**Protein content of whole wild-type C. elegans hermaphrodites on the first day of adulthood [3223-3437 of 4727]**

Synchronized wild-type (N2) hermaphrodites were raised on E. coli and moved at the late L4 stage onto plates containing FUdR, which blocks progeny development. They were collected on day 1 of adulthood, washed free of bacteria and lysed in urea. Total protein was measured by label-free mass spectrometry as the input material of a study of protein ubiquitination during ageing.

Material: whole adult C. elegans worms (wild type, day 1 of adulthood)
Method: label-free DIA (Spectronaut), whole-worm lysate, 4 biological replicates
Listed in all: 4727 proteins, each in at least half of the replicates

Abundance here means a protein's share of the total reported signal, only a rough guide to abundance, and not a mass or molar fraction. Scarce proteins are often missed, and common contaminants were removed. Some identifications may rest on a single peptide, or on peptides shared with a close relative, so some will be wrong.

| gene name | name | amount (ppm) | seen in |
| --- | --- | --- | --- |
| ccf-1 | CCR4-NOT transcription complex subunit 7 | 28 | 4/4 |
| sql-1 | Suppressor of gpa-3QL dye-filling defect | 28 | 4/4 |
| CELE_K01C8.1 | L-serine deaminase | 28 | 4/4 |
| CELE_Y53C12B.1 | U3 small nucleolar RNA-associated protein 13 C-terminal domain-containing protein | 28 | 4/4 |
| swsn-2.2 | SWI/SNF chromatin-remodeling accessory subunit 2 | 28 | 4/4 |
| CELE_K10B3.1 | Small EDRK-rich factor-like N-terminal domain-containing protein | 28 | 4/4 |
| max-2 | Serine/threonine-protein kinase max-2 | 28 | 4/4 |
| CELE_W10G11.19 | DUF4105 domain-containing protein | 28 | 4/4 |
| zig-7 | Zwei Ig domain protein zig-7 | 28 | 4/4 |
| mrpl-34 | Mitochondrial Ribosomal Protein, Large | 28 | 4/4 |
| C08F8.2 | ATP-dependent RNA helicase SUV3 homolog, mitochondrial | 28 | 4/4 |
| CELE_H11E01.3 | Uncharacterized protein | 28 | 4/4 |
| CELE_F32B6.3 | Pre-mRNA-splicing factor 18 | 28 | 4/4 |
| CELE_H06H21.8 | CHK kinase-like domain-containing protein | 28 | 4/4 |
| F45G2.10 | MIP18 family protein F45G2.10 | 28 | 4/4 |
| mtp-18 | Mitochondrial fission process protein 1 | 28 | 4/4 |
| swsn-4 | SWI/SNF chromatin remodeling complex core catalytic subunit swsn-4 | 27 | 4/4 |
| CELE_F53C11.9 | TIL domain-containing protein | 27 | 4/4 |
| rpc-2 | DNA-directed RNA polymerase subunit beta | 27 | 4/4 |
| egl-21 | Carboxypeptidase E | 27 | 4/4 |
| C06H2.2 | Phosphatidylcholine transfer protein | 27 | 4/4 |
| CELE_Y82E9BR.18 | Nuclear export mediator factor NEMF | 27 | 4/4 |
| cec-3 | Chromo domain-containing protein cec-3 | 27 | 4/4 |
| fipr-22 | FIP (Fungus-Induced Protein) Related | 27 | 4/4 |
| aqp-11 | Aquaporin | 27 | 4/4 |
| CELE_F08F3.4 | L-threonine 3-dehydrogenase, mitochondrial | 27 | 4/4 |
| trd-1 | Tetratricopeptide repeat-containing protein trd-1 | 27 | 4/4 |
| scpl-1 | CTD small phosphatase-like protein 1 | 27 | 4/4 |
| CELE_F23B12.4 | ShKT domain-containing protein | 27 | 4/4 |
| cisd-3.1 | CDGSH Iron Sulfur Domain protein homolog | 27 | 4/4 |
| dph-1 | 2-(3-amino-3-carboxypropyl)histidine synthase subunit 1 | 27 | 3/4 |
| qns-1 | Glutamine-dependent NAD(+) synthetase | 27 | 4/4 |
| CELE_Y37D8A.3 | Abnormal cell migration protein 18-like fibronectin type I domain-containing protein | 27 | 4/4 |
| CELE_F45E1.2 | Uncharacterized protein | 27 | 4/4 |
| hap-1 | Inosine triphosphate pyrophosphatase | 27 | 4/4 |
| lgg-3 | Ubiquitin-like protein atg-12 | 27 | 4/4 |
| CELE_K07F5.14 | NUC153 domain-containing protein | 27 | 4/4 |
| C01G10.9 | Methylthioribose-1-phosphate isomerase | 27 | 4/4 |
| emc-3 | ER membrane protein complex subunit 3 | 27 | 4/4 |
| tat-5 | Probable phospholipid-transporting ATPase tat-5 | 27 | 4/4 |
| lnkn-1 | Protein linkin | 27 | 4/4 |
| sth-1 | Novel protein | 27 | 4/4 |
| CELE_T12A2.7 | Pre-mRNA-splicing factor SPF27 | 27 | 4/4 |
| C33F10.12 | Phosphate carrier protein, mitochondrial | 27 | 4/4 |
| rig-3 | Neuronal immunoglobulin domain-containing protein rig-3 | 27 | 4/4 |
| F09G8.7 | Uncharacterized protein F09G8.7 | 27 | 4/4 |
| CELE_F41G3.6 | DUF2013 domain-containing protein | 27 | 4/4 |
| CELE_Y65B4A.8 | Cytidyltransferase-like domain-containing protein | 27 | 4/4 |
| clec-146 | C-type LECtin | 27 | 4/4 |
| lgc-32 | Ligand-Gated ion Channel | 27 | 4/4 |
| CELE_K02B12.7 | ADP-ribosylation factor GTPase-activating protein 1 | 27 | 4/4 |
| pitr-3 | Phosphate transporter | 27 | 4/4 |
| dbr-1 | Lariat debranching enzyme | 27 | 4/4 |
| T23G5.2 | CRAL-TRIO domain-containing protein T23G5.2 | 27 | 4/4 |
| flad-1 | Probable FAD synthase | 27 | 4/4 |
| ntl-2 | NOT-Like (Yeast CCR4/NOT complex component) | 27 | 4/4 |
| CELE_F53E10.1 | MOSC domain-containing protein | 27 | 4/4 |
| elpc-2 | ELongator complex Protein Component | 26 | 4/4 |
| CELE_ZK228.4 | N-acetyltransferase domain-containing protein | 26 | 4/4 |
| msh-6 | MSH (MutS Homolog) family | 26 | 4/4 |
| dnj-2 | DnaJ homolog dnj-2 | 26 | 4/4 |
| dhs-1 | DeHydrogenases, Short chain | 26 | 4/4 |
| C49A9.9 | FHA domain-containing protein | 26 | 4/4 |
| tag-335 | Mannose-1-phosphate guanylyltransferase catalytic subunit beta | 26 | 4/4 |
| R10E11.5 | Uncharacterized protein R10E11.5 | 26 | 4/4 |
| inx-9 | Innexin | 26 | 4/4 |
| CELE_Y37E11AM.3 | 3-dehydrosphinganine reductase | 26 | 4/4 |
| lin-28 | Protein lin-28 | 26 | 4/4 |
| T09B9.4 | Uncharacterized protein T09B9.4 | 26 | 4/4 |
| CELE_T04F3.1 | Aminotransferase class I/classII large domain-containing protein | 26 | 4/4 |
| C49C8.5 | Fibrinogen C-terminal domain-containing protein | 26 | 4/4 |
| CELE_Y73C8B.3 | AB hydrolase-1 domain-containing protein | 26 | 4/4 |
| mmab-1 | MethylMalonic Aciduria type B homolog | 26 | 4/4 |
| CELE_F54C9.3 | Ovule protein | 26 | 4/4 |
| CELE_R04F11.3 | DNA polymerase delta subunit 3 | 26 | 4/4 |
| CELE_F56G4.4 | U1-type domain-containing protein | 26 | 4/4 |
| C17F3.1 | Lipoprotein | 26 | 4/4 |
| ugt-21 | UDP-glucuronosyltransferase | 26 | 4/4 |
| CELE_T10H10.2 | Sulfhydryl oxidase | 26 | 4/4 |
| arp-11 | Actin-Related Proteins | 26 | 4/4 |
| mtq-2 | MethylTransferase modifying glutamine (Q) | 26 | 4/4 |
| CELE_F27E5.7 | DUF2147 domain-containing protein | 26 | 4/4 |
| CELE_R08E3.2 | Uncharacterized protein | 26 | 4/4 |
| cyp-37a1 | CYtochrome P450 family | 26 | 4/4 |
| C24A3.1 | Uncharacterized protein | 26 | 4/4 |
| selt-1.1 | Thioredoxin reductase-like selenoprotein T homolog selt-1.1 | 26 | 4/4 |
| gly-3 | Polypeptide N-acetylgalactosaminyltransferase 3 | 26 | 4/4 |
| CELE_T27A3.6 | Molybdopterin synthase catalytic subunit | 26 | 4/4 |
| C36C5.12 | UPF0376 protein C36C5.12 | 26 | 4/4 |
| CELE_F25H8.1 | tRNA (guanine(9)-N(1))-methyltransferase | 26 | 4/4 |
| CELE_F19F10.9 | SNU (Yeast Small NUclear ribonucleoprotein associated) homolog | 26 | 4/4 |
| trxr-1 | Thioredoxin reductase 1 | 26 | 4/4 |
| C26F1.3 | Uncharacterized protein C26F1.3 | 26 | 4/4 |
| dnj-25 | DNaJ domain (Prokaryotic heat shock protein) | 26 | 4/4 |
| ifp-1 | Intermediate filament protein ifp-1 | 26 | 4/4 |
| CELE_T05E7.1 | BAAT_C domain-containing protein | 26 | 4/4 |
| atg-3 | Autophagy-related protein 3 | 26 | 4/4 |
| B0564.2 | Fe2OG dioxygenase domain-containing protein | 26 | 4/4 |
| srp-1 | Serine or cysteine protease inhibitor | 26 | 4/4 |
| mrps-6 | Mitochondrial Ribosomal Protein, Small | 26 | 4/4 |
| pgp-8 | P-GlycoProtein related | 26 | 4/4 |
| lron-8 | ELRR (Extracellular Leucine-Rich Repeat) ONly | 26 | 4/4 |
| lim-8 | LIM domain family | 26 | 4/4 |
| bir-1 | Chromosomal passenger complex protein bir-1 | 26 | 4/4 |
| E02H1.1 | Probable dimethyladenosine transferase | 26 | 4/4 |
| CELE_Y37A1B.17 | SH3 domain-containing GRB2-like protein | 26 | 4/4 |
| alh-11 | ALdehyde deHydrogenase | 26 | 4/4 |
| C29F7.1 | CHK kinase-like domain-containing protein | 26 | 4/4 |
| let-413 | Protein Scribble homolog let-413 | 26 | 4/4 |
| inx-17 | Innexin-17 | 26 | 4/4 |
| C10C5.2 | F-box domain-containing protein | 26 | 4/4 |
| ekl-1 | Tudor domain-containing protein | 26 | 4/4 |
| cee-1 | Conserved Edge Expressed protein | 26 | 4/4 |
| mca-1 | Plasma membrane calcium-transporting ATPase mca-1 | 26 | 4/4 |
| ttr-33 | Transthyretin-like protein 33 | 25 | 4/4 |
| uso-1 | USO1 (Yeast transport protein) homolog | 25 | 4/4 |
| CELE_T09F3.2 | Carrier protein (C2) | 25 | 2/4 |
| CELE_T20B5.2 | Uncharacterized protein | 25 | 4/4 |
| sluh-7 | Pre-mRNA-splicing factor SLU7 | 25 | 4/4 |
| cht-4 | CHiTinase | 25 | 4/4 |
| CELE_R12C12.9 | Lysosomal cobalamin transporter | 25 | 4/4 |
| C04C11.1 | SCP domain-containing protein | 25 | 4/4 |
| hyl-2 | Ceramide synthase hyl-2 | 25 | 4/4 |
| CELE_H05C05.1 | RRM domain-containing protein | 25 | 4/4 |
| CELE_T13H5.4 | Matrin-type domain-containing protein | 25 | 4/4 |
| snf-11 | Transporter | 25 | 4/4 |
| ttr-54 | TransThyretin-Related family domain | 25 | 4/4 |
| ufbp-1 | DDRGK domain-containing protein 1 | 25 | 4/4 |
| mel-11 | cGMP-dependent protein kinase interacting domain-containing protein | 25 | 4/4 |
| pro-2 | Nucleolar complex protein 2 homolog | 25 | 4/4 |
| CELE_K09H11.1 | Acyl-CoA dehydrogenase family member 11 | 25 | 4/4 |
| mpc-1 | Probable mitochondrial pyruvate carrier 1 | 25 | 4/4 |
| CELE_Y119D3B.21 | Protein KRI1 homolog | 25 | 3/4 |
| smn-1 | SMN (Human Survival Motor Neuron gene) homolog | 25 | 4/4 |
| CELE_D1054.3 | SGS domain-containing protein | 25 | 4/4 |
| mrps-30 | Mitochondrial Ribosomal Protein, Small | 25 | 4/4 |
| nrd-1 | NRD (Yeast Nuclear pre-mRNA Down-regulation) homolog | 25 | 4/4 |
| ubxn-4 | UBX domain-containing protein 4 | 25 | 4/4 |
| CELE_F17A9.5 | NADH:flavin oxidoreductase/NADH oxidase N-terminal domain-containing protein | 25 | 4/4 |
| fmo-1 | Flavin-containing monooxygenase | 25 | 4/4 |
| C17H12.4 | Carboxylesterase type B domain-containing protein | 25 | 4/4 |
| CELE_F02E9.1 | Vacuolar ATPase assembly protein VMA22 | 25 | 4/4 |
| smg-4 | Suppressor with Morphological effect on Genitalia | 25 | 4/4 |
| zipt-20 | Zrt (ZRT), Irt-(IRT-) like Protein Transporter | 25 | 4/4 |
| atg-4.1 | Cysteine protease atg-4.1 | 25 | 4/4 |
| CELE_T13C2.6 | EGF-like domain-containing protein | 25 | 4/4 |
| C37H5.13 | Acyl-coenzyme A thioesterase 8 | 25 | 4/4 |
| pxn-1 | Peroxidasin homolog pxn-1 | 25 | 4/4 |
| rps-27A | Ubiquitin-like protein 1-ribosomal protein eS31 fusion protein | 25 | 4/4 |
| skih-2 | SKI (Yeast SuperKIller) Helicase homolog | 25 | 4/4 |
| wsp-1 | WASP (Actin cytoskeleton modulator) homolog | 25 | 4/4 |
| wdfy-2 | WD repeat and FYVE domain-containing protein 2 | 25 | 4/4 |
| mup-4 | Transmembrane matrix receptor MUP-4 | 25 | 4/4 |
| cua-1 | CU (Copper) ATPase | 25 | 4/4 |
| CELE_F55A12.5 | Telomere_reg-2 domain-containing protein | 25 | 4/4 |
| CELE_F08D12.7 | T20D4.11-like domain-containing protein | 25 | 4/4 |
| nep-2 | Neprilysin-2 | 25 | 4/4 |
| C35D10.1 | ER membrane protein complex subunit 7 homolog | 25 | 4/4 |
| erp-1 | Endophilin-Related Protein | 25 | 4/4 |
| flap-1 | FLi1-Associated Protein homolog | 25 | 4/4 |
| C53D5.5 | Gamma-glutamyltranspeptidase 1 | 25 | 4/4 |
| CELE_Y69A2AR.16 | Exportin-4 | 25 | 4/4 |
| npp-18 | Nucleoporin SEH1 | 25 | 4/4 |
| CELE_T25B2.2 | Uncharacterized protein | 25 | 4/4 |
| CELE_Y51H7C.7 | Nuclear nucleic acid-binding protein C1D | 25 | 4/4 |
| F44B9.2 | Uncharacterized protein F44B9.2 | 25 | 4/4 |
| CELE_T20F10.2 | Si:ch211-1a19.3 | 25 | 4/4 |
| hpo-32 | Remorin_C domain-containing protein | 25 | 4/4 |
| CELE_T02B11.3 | DUF19 domain-containing protein | 25 | 4/4 |
| nol-6 | Nucleolar protein 6 | 25 | 4/4 |
| ric-4 | Synaptosomal-associated protein | 24 | 4/4 |
| CELE_K08C7.6 | GLPGLI family protein | 24 | 4/4 |
| CELE_H06H21.11 | Uncharacterized protein | 24 | 4/4 |
| CELE_T23F4.2 | Uncharacterized protein | 24 | 4/4 |
| CELE_F17B5.1 | protein-disulfide reductase | 24 | 4/4 |
| klp-7 | Kinesin-like protein | 24 | 4/4 |
| CELE_T23H2.3 | Transcription termination factor 2 | 24 | 4/4 |
| sptl-3 | Serine palmitoyltransferase 3 | 24 | 4/4 |
| hpo-5 | GPI transamidase component PIG-S | 24 | 4/4 |
| F54C8.7 | Uncharacterized protein F54C8.7 | 24 | 4/4 |
| C17G10.1 | uS12 prolyl 3-hydroxylase | 24 | 4/4 |
| ugt-18 | UDP-glucuronosyltransferase | 24 | 4/4 |
| CELE_R03G8.6 | Aminopeptidase | 24 | 4/4 |
| CELE_F56C9.6 | LsmAD domain-containing protein | 24 | 4/4 |
| rfc-4 | Replication factor C subunit 4 | 24 | 4/4 |
| spk-1 | Serine/threonine-protein kinase spk-1 | 24 | 4/4 |
| prmt-9 | PRotein arginine MethylTransferase | 24 | 4/4 |
| mrpl-21 | Mitochondrial Ribosomal Protein, Large | 24 | 4/4 |
| F57B9.1 | Putative pyridoxamine 5'-phosphate oxidase | 24 | 4/4 |
| CELE_Y25C1A.7 | Yip1 domain-containing protein | 24 | 4/4 |
| CELE_T03D8.6 | Gamma-glutamyltranspeptidase 1 | 24 | 4/4 |
| CELE_Y56A3A.6 | WH2 domain-containing protein | 24 | 4/4 |
| CELE_Y66D12A.8 | STING ER exit protein | 24 | 4/4 |
| CELE_F54C9.9 | Protein KRI1 homolog | 24 | 4/4 |
| CELE_Y105E8A.1 | Glutaredoxin domain-containing protein | 24 | 4/4 |
| CELE_Y39B6A.36 | General transcription factor IIF subunit 2 | 24 | 4/4 |
| xpb-1 | XPB (Xeroderma Pigmentosum complementation group B) related | 24 | 4/4 |
| sec-31 | Yeast SEC homolog | 24 | 4/4 |
| smg-2 | Regulator of nonsense transcripts 1 | 24 | 4/4 |
| CELE_D2013.6 | GRAM domain-containing protein | 24 | 4/4 |
| chil-10 | CHItinase-Like | 24 | 4/4 |
| mrpl-38 | Mitochondrial Ribosomal Protein, Large | 24 | 4/4 |
| CELE_Y39A3CL.3 | C4-dicarboxylate ABC transporter | 24 | 4/4 |
| comt-4 | Catechol-O-MethylTransferase family | 24 | 4/4 |
| ced-6 | Cell death protein 6 | 24 | 4/4 |
| CELE_K01D12.6 | MItoGuArdin homolog | 24 | 4/4 |
| CELE_Y18H1A.4 | Histidine phosphatase family protein | 24 | 4/4 |
| exos-7 | EXOSome (Multiexonuclease complex) component | 24 | 4/4 |
| CELE_F53H1.1 | RNA helicase | 24 | 4/4 |
| pqn-89 | Prion-like-(Q/N-rich)-domain-bearing protein | 24 | 4/4 |
| tag-297 | ShKT domain-containing protein | 24 | 4/4 |
| CELE_Y47G6A.9 | DNA-directed RNA polymerase III subunit | 24 | 4/4 |
| C14C6.5 | ShKT domain-containing protein | 24 | 4/4 |
| CELE_Y43F4B.10 | Nucleus | 24 | 4/4 |
| ethe-1 | ETHE1 (Human ETHylmalonic Encephalopathy) homolog | 24 | 4/4 |